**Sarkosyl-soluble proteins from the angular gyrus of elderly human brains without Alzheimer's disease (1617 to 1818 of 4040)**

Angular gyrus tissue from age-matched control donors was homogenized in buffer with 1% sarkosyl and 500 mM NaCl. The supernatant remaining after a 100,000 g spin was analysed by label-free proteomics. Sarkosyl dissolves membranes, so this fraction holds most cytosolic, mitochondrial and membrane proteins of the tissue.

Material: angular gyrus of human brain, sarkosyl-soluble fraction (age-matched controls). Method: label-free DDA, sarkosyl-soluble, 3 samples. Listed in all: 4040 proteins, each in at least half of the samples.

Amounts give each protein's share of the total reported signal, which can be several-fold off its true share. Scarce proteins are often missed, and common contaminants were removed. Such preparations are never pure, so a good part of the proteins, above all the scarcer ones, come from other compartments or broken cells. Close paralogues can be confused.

1617. Ras-related GTP-binding protein C (RRAGC) [Q9HB90] [110 ppm]
1618. Small nuclear ribonucleoprotein F (SNRPF) [P62306] [110 ppm]
1619. Ankyrin repeat domain-containing protein 29 (ANKRD29) [Q8N6D5] [110 ppm]
1620. Exocyst complex component 5 (EXOC5) [O00471] [110 ppm]
1621. Immunoglobulin heavy constant gamma 2 (IGHG2) [P01859] [110 ppm]
1622. Heterogeneous nuclear ribonucleoprotein D0 (HNRNPD) [Q14103] [110 ppm]
1623. Integrin alpha-7 (ITGA7) [Q13683] [110 ppm]
1624. Patatin-like phospholipase domain-containing protein 6 (PNPLA6) [Q8IY17] [110 ppm]
1625. NAD-dependent protein deacylase sirtuin-5, mitochondrial (SIRT5) [Q9NXA8] [110 ppm]
1626. Huntingtin-interacting protein 1-related protein (HIP1R) [O75146] [110 ppm]
1627. Transforming protein RhoA (RHOA) [P61586] [110 ppm]
1628. Fatty-acid amide hydrolase 1 (FAAH) [O00519] [110 ppm]
1629. WD repeat domain phosphoinositide-interacting protein 2 (WIPI2) [Q9Y4P8] [110 ppm]
1630. Acyl-CoA:lysophosphatidylglycerol acyltransferase 1 (LPGAT1) [Q92604] [110 ppm]
1631. Large ribosomal subunit protein eL36 (RPL36) [Q9Y3U8] [110 ppm]
1632. Serpin B6 (SERPINB6) [P35237] [110 ppm]
1633. Zinc transporter SLC39A7 (SLC39A7) [Q92504] [110 ppm]
1634. Protein EFR3 homolog B (EFR3B) [Q9Y2G0] [110 ppm]
1635. Phosphomevalonate kinase (PMVK) [Q15126] [110 ppm]
1636. NADH dehydrogenase [ubiquinone] 1 alpha subcomplex subunit 6 (NDUFA6) [P56556] [110 ppm]
1637. Sorting nexin-1 (SNX1) [Q13596] [110 ppm]
1638. Protein FAM210A (FAM210A) [Q96ND0] [110 ppm]
1639. F-box/LRR-repeat protein 18 (FBXL18) [Q96ME1] [110 ppm]
1640. Abl interactor 2 (ABI2) [Q9NYB9] [110 ppm]
1641. Inositol-trisphosphate 3-kinase A (ITPKA) [P23677] [110 ppm]
1642. Ras-specific guanine nucleotide-releasing factor 2 (RASGRF2) [O14827] [110 ppm]
1643. Protein SCO1 homolog, mitochondrial (SCO1) [O75880] [110 ppm]
1644. Beta-1-syntrophin (SNTB1) [Q13884] [110 ppm]
1645. GMP synthase [glutamine-hydrolyzing] (GMPS) [P49915] [110 ppm]
1646. 1-acyl-sn-glycerol-3-phosphate acyltransferase alpha (AGPAT1) [Q99943] [110 ppm]
1647. cAMP-dependent protein kinase catalytic subunit beta (PRKACB) [P22694] [110 ppm]
1648. NADH dehydrogenase [ubiquinone] iron-sulfur protein 6, mitochondrial (NDUFS6) [O75380] [110 ppm]
1649. Protein diaphanous homolog 1 (DIAPH1) [O60610] [110 ppm]
1650. Actin nucleation-promoting factor WASL (WASL) [O00401] [110 ppm]
1651. ADP-sugar pyrophosphatase (NUDT5) [Q9UKK9] [110 ppm]
1652. Large ribosomal subunit protein uL23 (RPL23A) [P62750] [100 ppm]
1653. Mitochondrial adenyl nucleotide antiporter SLC25A23 (SLC25A23) [Q9BV35] [100 ppm]
1654. Ras-related protein Rab-5B (RAB5B) [P61020] [100 ppm]
1655. Vesicle-associated membrane protein 1 (VAMP1) [P23763] [100 ppm]
1656. Chaperone Ric-8A (RIC8A) [Q9NPQ8] [100 ppm]
1657. Eukaryotic translation initiation factor 4E (EIF4E) [P06730] [100 ppm]
1658. High mobility group protein B1 (HMGB1) [P09429] [100 ppm]
1659. Secretory carrier-associated membrane protein 5 (SCAMP5) [Q8TAC9] [100 ppm]
1660. Ribosome maturation protein SBDS (SBDS) [Q9Y3A5] [100 ppm]
1661. Isobutyryl-CoA dehydrogenase, mitochondrial (ACAD8) [Q9UKU7] [100 ppm]
1662. Unconventional myosin-Ib (MYO1B) [O43795] [100 ppm]
1663. Apolipoprotein E (APOE) [P02649] [100 ppm]
1664. Proto-oncogene tyrosine-protein kinase Src (SRC) [P12931] [100 ppm]
1665. Glia maturation factor beta (GMFB) [P60983] [100 ppm]
1666. Ubiquinone biosynthesis monooxygenase COQ6, mitochondrial (COQ6) [Q9Y2Z9] [100 ppm]
1667. Tyrosine-protein phosphatase non-receptor type 23 (PTPN23) [Q9H3S7] [100 ppm]
1668. Plakophilin-4 (PKP4) [Q99569] [100 ppm]
1669. Atlastin-3 (ATL3) [Q6DD88] [100 ppm]
1670. ATP-dependent RNA helicase DHX30 (DHX30) [Q7L2E3] [100 ppm]
1671. Long-chain fatty acid transport protein 4 (SLC27A4) [Q6P1M0] [100 ppm]
1672. WASH complex subunit 5 (WASHC5) [Q12768] [100 ppm]
1673. Spartin (SPART) [Q8N0X7] [100 ppm]
1674. Glypican-1 (GPC1) [P35052] [100 ppm]
1675. Prolargin (PRELP) [P51888] [100 ppm]
1676. Phosphatidylinositol-3-phosphate phosphatase MTMR1 (MTMR1) [Q13613] [100 ppm]
1677. Kinesin-associated protein 3 (KIFAP3) [Q92845] [100 ppm]
1678. Adenine phosphoribosyltransferase (APRT) [P07741] [100 ppm]
1679. Copine-2 (CPNE2) [Q96FN4] [100 ppm]
1680. Dedicator of cytokinesis protein 3 (DOCK3) [Q8IZD9] [100 ppm]
1681. ATP-binding cassette sub-family D member 3 (ABCD3) [P28288] [100 ppm]
1682. Tectonin beta-propeller repeat-containing protein 1 (TECPR1) [Q7Z6L1] [100 ppm]
1683. Mitochondrial chaperone BCS1 (BCS1L) [Q9Y276] [100 ppm]
1684. NADH dehydrogenase [ubiquinone] 1 beta subcomplex subunit 3 (NDUFB3) [O43676] [100 ppm]
1685. Aldehyde dehydrogenase family 3 member A2 (ALDH3A2) [P51648] [100 ppm]
1686. Optic atrophy 3 protein (OPA3) [Q9H6K4] [100 ppm]
1687. Kinesin light chain 1 (KLC1) [Q07866] [100 ppm]
1688. Neuroligin-2 (NLGN2) [Q8NFZ4] [100 ppm]
1689. Calmodulin-regulated spectrin-associated protein 2 (CAMSAP2) [Q08AD1] [100 ppm]
1690. Lysosome-associated membrane glycoprotein 2 (LAMP2) [P13473] [100 ppm]
1691. Immunoglobulin lambda constant 2 (IGLC2) [P0DOY2] [100 ppm]
1692. Endoplasmic reticulum resident protein 44 (ERP44) [Q9BS26] [100 ppm]
1693. Phosphatidylinositol-3,5-bisphosphate 3-phosphatase MTMR2 (MTMR2) [Q13614] [100 ppm]
1694. Acyl-CoA synthetase short-chain family member 3, mitochondrial (ACSS3) [Q9H6R3] [100 ppm]
1695. Regulator of G-protein signaling 6 (RGS6) [P49758] [100 ppm]
1696. Tropomyosin alpha-3 chain (TPM3) [P06753] [100 ppm]
1697. Sodium channel protein type 2 subunit alpha (SCN2A) [Q99250] [100 ppm]
1698. Transcription factor BTF3 homolog 4 (BTF3L4) [Q96K17] [99 ppm]
1699. Cyclin-G-associated kinase (GAK) [O14976] [99 ppm]
1700. Calcium-independent phospholipase A2-gamma (PNPLA8) [Q9NP80] [99 ppm]
1701. Trafficking protein particle complex subunit 11 (TRAPPC11) [Q7Z392] [99 ppm]
1702. Regulating synaptic membrane exocytosis protein 1 (RIMS1) [Q86UR5] [99 ppm]
1703. Protein S100-A1 (S100A1) [P23297] [99 ppm]
1704. Arf-GAP with GTPase, ANK repeat and PH domain-containing protein 1 (AGAP1) [Q9UPQ3] [99 ppm]
1705. Pecanex-like protein 3 (PCNX3) [Q9H6A9] [99 ppm]
1706. Sorting nexin-4 (SNX4) [O95219] [99 ppm]
1707. Disks large homolog 3 (DLG3) [Q92796] [99 ppm]
1708. Replication protein A 32 kDa subunit (RPA2) [P15927] [99 ppm]
1709. Peroxisomal membrane protein 11B (PEX11B) [O96011] [99 ppm]
1710. Exportin-T (XPOT) [O43592] [98 ppm]
1711. Large ribosomal subunit protein eL31 (RPL31) [P62899] [98 ppm]
1712. Monocarboxylate transporter 1 (SLC16A1) [P53985] [98 ppm]
1713. Phosphatidylinositol 3-kinase catalytic subunit type 3 (PIK3C3) [Q8NEB9] [98 ppm]
1714. Glycolipid transfer protein (GLTP) [Q9NZD2] [98 ppm]
1715. Serine/threonine-protein kinase B-raf (BRAF) [P15056] [98 ppm]
1716. Cytoplasmic aconitate hydratase (ACO1) [P21399] [98 ppm]
1717. Receptor-type tyrosine-protein phosphatase-like N (PTPRN) [Q16849] [98 ppm]
1718. Cell cycle and apoptosis regulator protein 2 (CCAR2) [Q8N163] [98 ppm]
1719. Fibroblast growth factor 12 (FGF12) [P61328] [98 ppm]
1720. Dipeptidyl peptidase 2 (DPP7) [Q9UHL4] [98 ppm]
1721. Ras GTPase-activating protein 1 (RASA1) [P20936] [98 ppm]
1722. Proteasome subunit alpha type-1 (PSMA1) [P25786] [98 ppm]
1723. Voltage-dependent calcium channel gamma-8 subunit (CACNG8) [Q8WXS5] [98 ppm]
1724. Ras-related protein Rab-11B (RAB11B) [Q15907] [97 ppm]
1725. TOM1-like protein 2 (TOM1L2) [Q6ZVM7] [97 ppm]
1726. Neutrophil elastase (ELANE) [P08246] [97 ppm]
1727. Long-chain-fatty-acid--CoA ligase ACSBG1 (ACSBG1) [Q96GR2] [97 ppm]
1728. m-AAA protease-interacting protein 1, mitochondrial (MAIP1) [Q8WWC4] [97 ppm]
1729. Protein FAM162A (FAM162A) [Q96A26] [97 ppm]
1730. Sulfide:quinone oxidoreductase, mitochondrial (SQOR) [Q9Y6N5] [97 ppm]
1731. Haloacid dehalogenase-like hydrolase domain-containing protein 3 (HDHD3) [Q9BSH5] [97 ppm]
1732. Coatomer subunit gamma-2 (COPG2) [Q9UBF2] [97 ppm]
1733. Ran-specific GTPase-activating protein (RANBP1) [P43487] [97 ppm]
1734. AP-3 complex subunit mu-1 (AP3M1) [Q9Y2T2] [96 ppm]
1735. Amine oxidase [copper-containing] 3 (AOC3) [Q16853] [96 ppm]
1736. Iron-sulfur clusters transporter ABCB7, mitochondrial (ABCB7) [O75027] [96 ppm]
1737. Prostaglandin reductase 3 (PTGR3) [Q8N4Q0] [96 ppm]
1738. Target of Myb1 membrane trafficking protein (TOM1) [O60784] [96 ppm]
1739. E3 ubiquitin-protein ligase MYCBP2 (MYCBP2) [O75592] [96 ppm]
1740. Sterol carrier protein 2 (SCP2) [P22307] [96 ppm]
1741. Serine/threonine-protein kinase BRSK2 (BRSK2) [Q8IWQ3] [96 ppm]
1742. Spermatogenesis-associated protein 20 (SPATA20) [Q8TB22] [96 ppm]
1743. Signal transducer and activator of transcription 1-alpha/beta (STAT1) [P42224] [96 ppm]
1744. Protein turtle homolog B (IGSF9B) [Q9UPX0] [96 ppm]
1745. Syntaxin-binding protein 3 (STXBP3) [O00186] [96 ppm]
1746. Heterogeneous nuclear ribonucleoprotein D-like (HNRNPDL) [O14979] [96 ppm]
1747. Proteasome subunit alpha type-2 (PSMA2) [P25787] [96 ppm]
1748. Adhesion G protein-coupled receptor L3 (ADGRL3) [Q9HAR2] [95 ppm]
1749. Protein MON2 homolog (MON2) [Q7Z3U7] [95 ppm]
1750. 26S proteasome non-ATPase regulatory subunit 5 (PSMD5) [Q16401] [95 ppm]
1751. Endoplasmic reticulum junction formation protein lunapark (LNPK) [Q9C0E8] [95 ppm]
1752. Erlin-2 (ERLIN2) [O94905] [95 ppm]
1753. Nucleoside diphosphate kinase B (NME2) [P22392] [95 ppm]
1754. Threonine synthase-like 1 (THNSL1) [Q8IYQ7] [94 ppm]
1755. RasGAP-activating-like protein 1 (RASAL1) [O95294] [94 ppm]
1756. Dystrobrevin alpha (DTNA) [Q9Y4J8] [94 ppm]
1757. Plexin-B1 (PLXNB1) [O43157] [94 ppm]
1758. Long-chain fatty acid transport protein 1 (SLC27A1) [Q6PCB7] [94 ppm]
1759. 1-phosphatidylinositol 4,5-bisphosphate phosphodiesterase gamma-1 (PLCG1) [P19174] [94 ppm]
1760. HLA class I histocompatibility antigen, A alpha chain (HLA-A) [P04439] [94 ppm]
1761. Myotubularin (MTM1) [Q13496] [94 ppm]
1762. Small ribosomal subunit protein uS19 (RPS15) [P62841] [94 ppm]
1763. Cullin-1 (CUL1) [Q13616] [94 ppm]
1764. Methionine adenosyltransferase 2 subunit beta (MAT2B) [Q9NZL9] [94 ppm]
1765. Probable cysteine--tRNA ligase, mitochondrial (CARS2) [Q9HA77] [94 ppm]
1766. Rho GTPase-activating protein 44 (ARHGAP44) [Q17R89] [94 ppm]
1767. Potassium voltage-gated channel subfamily A member 2 (KCNA2) [P16389] [93 ppm]
1768. Guanine nucleotide-binding protein G(I)/G(S)/G(O) subunit gamma-3 (GNG3) [P63215] [93 ppm]
1769. Mannose-P-dolichol utilization defect 1 protein (MPDU1) [O75352] [93 ppm]
1770. Tumor protein D52 (TPD52) [P55327] [93 ppm]
1771. VPS35 endosomal protein-sorting factor-like (VPS35L) [Q7Z3J2] [93 ppm]
1772. [Pyruvate dehydrogenase (acetyl-transferring)] kinase isozyme 2, mitochondrial (PDK2) [Q15119] [93 ppm]
1773. Transmembrane protein 177 (TMEM177) [Q53S58] [93 ppm]
1774. ATP synthase mitochondrial F1 complex assembly factor 1 (ATPAF1) [Q5TC12] [93 ppm]
1775. 26S proteasome non-ATPase regulatory subunit 8 (PSMD8) [P48556] [93 ppm]
1776. Galectin-related protein (LGALSL) [Q3ZCW2] [93 ppm]
1777. Proline-rich transmembrane protein 3 (PRRT3) [Q5FWE3] [93 ppm]
1778. Casein kinase I isoform alpha (CSNK1A1) [P48729] [93 ppm]
1779. Protein phosphatase 1E (PPM1E) [Q8WY54] [92 ppm]
1780. Regulating synaptic membrane exocytosis protein 3 (RIMS3) [Q9UJD0] [92 ppm]
1781. Malonate--CoA ligase ACSF3, mitochondrial (ACSF3) [Q4G176] [92 ppm]
1782. Annexin A3 (ANXA3) [P12429] [92 ppm]
1783. Scaffold protein ILK (ILK) [Q13418] [92 ppm]
1784. Argininosuccinate synthase (ASS1) [P00966] [92 ppm]
1785. Serine racemase (SRR) [Q9GZT4] [92 ppm]
1786. Protocadherin-1 (PCDH1) [Q08174] [92 ppm]
1787. NADH dehydrogenase [ubiquinone] 1 beta subcomplex subunit 6 (NDUFB6) [O95139] [92 ppm]
1788. Leucine-rich repeat-containing protein 40 (LRRC40) [Q9H9A6] [92 ppm]
1789. Inositol polyphosphate-5-phosphatase A (INPP5A) [Q14642] [92 ppm]
1790. Retinol-binding protein 1 (RBP1) [P09455] [92 ppm]
1791. Oxysterol-binding protein-related protein 8 (OSBPL8) [Q9BZF1] [92 ppm]
1792. Proteasome inhibitor PI31 subunit (PSMF1) [Q92530] [91 ppm]
1793. Large ribosomal subunit protein uL16 (RPL10) [P27635] [91 ppm]
1794. Trafficking protein particle complex subunit 3 (TRAPPC3) [O43617] [91 ppm]
1795. Elongin-C (ELOC) [Q15369] [91 ppm]
1796. Rho guanine nucleotide exchange factor TIAM2 (TIAM2) [Q8IVF5] [91 ppm]
1797. Cytoplasmic polyadenylation element-binding protein 2 (CPEB2) [Q7Z5Q1] [90 ppm]
1798. TBC1 domain family member 17 (TBC1D17) [Q9HA65] [90 ppm]
1799. F-actin-capping protein subunit alpha-1 (CAPZA1) [P52907] [90 ppm]
1800. Gamma-aminobutyric acid receptor-associated protein-like 2 (GABARAPL2) [P60520] [90 ppm]
1801. E3 ubiquitin-protein ligase MARCHF5 (MARCHF5) [Q9NX47] [90 ppm]
1802. Small ribosomal subunit protein eS12 (RPS12) [P25398] [90 ppm]
1803. Serine/threonine-protein kinase TBK1 (TBK1) [Q9UHD2] [90 ppm]
1804. CD44 antigen (CD44) [P16070] [90 ppm]
1805. Dynein light chain roadblock-type 1 (DYNLRB1) [Q9NP97] [90 ppm]
1806. Small nuclear ribonucleoprotein E (SNRPE) [P62304] [90 ppm]
1807. Ephrin type-B receptor 6 (EPHB6) [O15197] [89 ppm]
1808. Transmembrane protein 43 (TMEM43) [Q9BTV4] [89 ppm]
1809. Splicing factor U2AF 35 kDa subunit (U2AF1) [Q01081] [89 ppm]
1810. Cullin-associated NEDD8-dissociated protein 2 (CAND2) [O75155] [89 ppm]
1811. Carbonic anhydrase 4 (CA4) [P22748] [89 ppm]
1812. GDP-L-fucose synthase (GFUS) [Q13630] [89 ppm]
1813. Peptidyl-prolyl cis-trans isomerase D (PPID) [Q08752] [89 ppm]
1814. Pleckstrin homology domain-containing family B member 1 (PLEKHB1) [Q9UF11] [89 ppm]
1815. Eukaryotic initiation factor 4A-III (EIF4A3) [P38919] [89 ppm]
1816. Secretory carrier-associated membrane protein 1 (SCAMP1) [O15126] [89 ppm]
1817. Signal recognition particle subunit SRP68 (SRP68) [Q9UHB9] [89 ppm]
1818. Cathepsin B (CTSB) [P07858] [88 ppm]